Title: RDX (FERM domain-containing protein), Felis catus

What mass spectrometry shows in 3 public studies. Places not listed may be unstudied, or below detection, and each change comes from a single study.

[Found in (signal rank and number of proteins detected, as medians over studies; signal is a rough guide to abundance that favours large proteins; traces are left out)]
renal medulla	no. 330 of 2400 (1 study)
renal cortex	no. 390 of 2600 (1 study)
skeletal muscle	no. 780 of 2100 (1 study)
oocytes	no. 1300 of 3200 (1 study)